# Xenopus laevis decr2.L (Peroxisomal 2,4-dienoyl-CoA reductase [(3E)-enoyl-CoA-producing])

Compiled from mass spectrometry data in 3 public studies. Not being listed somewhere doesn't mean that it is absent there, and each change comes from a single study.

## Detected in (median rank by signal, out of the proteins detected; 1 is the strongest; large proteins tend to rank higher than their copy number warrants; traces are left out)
* oocytes — rank 930 of 5100 (1 study)
* animal cap blastomeres — rank 500 of 740 (1 study)

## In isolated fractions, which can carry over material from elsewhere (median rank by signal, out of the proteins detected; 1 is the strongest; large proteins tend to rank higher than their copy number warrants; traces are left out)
* egg extract, sucrose gradient fraction — rank 520 of 2000 (1 study)